== RPS27L 40S ribosomal protein S27 in Canis lupus ==

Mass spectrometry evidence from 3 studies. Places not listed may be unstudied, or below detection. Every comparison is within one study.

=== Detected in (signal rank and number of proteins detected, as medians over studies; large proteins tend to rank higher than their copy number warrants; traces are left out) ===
* endothelial colony-forming cells | #460 of 7200 (1 study)
* mammary tumor | #720 of 2000 (1 study)

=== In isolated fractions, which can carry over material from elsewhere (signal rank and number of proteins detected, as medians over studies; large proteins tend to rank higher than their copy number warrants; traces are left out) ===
* distal colon, mucus | #590 of 3600 (1 study)
* ileum, mucus | #750 of 3100 (1 study)
* cecum, mucus | #700 of 2700 (1 study)
* duodenum, mucus | #780 of 3300 (1 study)
* jejunum, mucus | #860 of 3500 (1 study)
* proximal colon, mucus | #950 of 3200 (1 study)